Putative dehydrogenase (BT_1575) in Bacteroides thetaiotaomicron

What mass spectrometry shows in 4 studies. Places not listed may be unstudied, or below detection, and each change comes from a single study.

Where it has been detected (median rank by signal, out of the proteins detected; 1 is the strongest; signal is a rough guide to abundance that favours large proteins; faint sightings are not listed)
* cultured cells (Bacteroides thetaiotaomicron with Agathobacter rectalis) — no. 510 of 2000 (1 study)
* cultured cells — no. 510 of 1900 (4 studies, 140 to 820)

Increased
* egg-white protein vs glucose as sole carbon source, in Bacteroides thetaiotaomicron VPI-5482 cultures in minimal medium: 1.7-fold (n=3)
* egg-white protein vs yeast protein as sole carbon source, in Bacteroides thetaiotaomicron VPI-5482 cultures in minimal medium: 1.9-fold (n=4)
* BT1221 (G6PDH) deletion vs wild type, in whole cells of Bacteroides thetaiotaomicron VPI-5482: 3.6-fold (n=6)
* rokA (glucokinase) deletion vs wild type, in whole cells of Bacteroides thetaiotaomicron VPI-5482: 2.6-fold (n=5)
* rokA deletion in ppGpp0 background vs ppGpp0 alone, in whole cells of Bacteroides thetaiotaomicron VPI-5482: 2.2-fold (n=6)